# Mus musculus Foxa2, Hepatocyte nuclear factor 3-beta

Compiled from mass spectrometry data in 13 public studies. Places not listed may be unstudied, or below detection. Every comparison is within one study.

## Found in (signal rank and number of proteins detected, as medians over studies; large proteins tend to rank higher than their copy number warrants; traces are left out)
- Hepa 1-6 cells | no. 1400 of 4500 (1 study)
- pancreatic cancer cells | no. 3600 of 7100 (1 study)
- lung tumor | no. 2900 of 4400 (1 study)
- pancreatic epithelial cells | no. 3700 of 5400 (1 study)
- liver | no. 4500 of 7300 (5 studies, 1400 to 5800)

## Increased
- 96 h vs 0 h [mouse embryonic stem cell-derived gastruloids]: quantified only in 96 h (n=3)
- wild-type Citrobacter rodentium infection vs uninfected [intestinal epithelial cells isolated from the colon of mice]: 1.3-fold (n=2)

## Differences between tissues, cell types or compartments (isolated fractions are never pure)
- kidney vs liver, ZT7 [Mus musculus nuclear extract]: quantified only in Liver ZT7 (n=3)
- kidney vs liver, ZT10 [Mus musculus nuclear extract]: quantified only in Liver ZT10 (n=3)
- lung vs liver, ZT7 [Mus musculus nuclear extract]: 3.5-fold lower (n=3)
- lung vs liver, ZT10 [Mus musculus nuclear extract]: 2.3-fold lower (n=3)

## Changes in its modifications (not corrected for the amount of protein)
- S304 phosphorylation (P35583): 11,12-EET vs DMSO vehicle, 5 min [mouse Hepa 1-6 hepatoma cells]: 2.6-fold lower (n=4)